== Plexin B2 (PLXNB2) in Equus caballus ==

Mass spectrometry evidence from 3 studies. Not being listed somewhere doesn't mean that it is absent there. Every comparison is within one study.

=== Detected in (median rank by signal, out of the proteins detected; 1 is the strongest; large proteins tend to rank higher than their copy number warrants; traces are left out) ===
- myofibroblasts  rank 440 of 3200 (1 study)
- right atrium  rank 690 of 4800 (1 study)
- right ventricle  rank 800 of 4600 (1 study)
- left ventricle  rank 840 of 4500 (1 study)
- left atrium  rank 840 of 4500 (1 study)
- superficial digital flexor tendon  rank 1100 of 4600 (1 study)
- common digital extensor tendon  rank 1000 of 3800 (1 study)
- deep digital flexor tendon  rank 1200 of 3900 (1 study)